== Eif1 Eukaryotic translation initiation factor 1 in Cricetulus griseus [G3HLU5] ==

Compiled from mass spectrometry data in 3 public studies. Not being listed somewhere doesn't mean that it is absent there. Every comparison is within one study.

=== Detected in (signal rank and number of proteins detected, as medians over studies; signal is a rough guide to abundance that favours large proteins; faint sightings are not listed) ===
  CHO-K1 cells | rank 1000 of 4400 (3 studies, 360 to 1200)
  CHO-K1GS cells | rank 1700 of 4700 (1 study)

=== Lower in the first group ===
  non-antibody-producing CHO-K1GS cells grown in shake-flask culture | stationary phase (168 h) vs exponential growth phase (96 h) | 1.6× (n=4)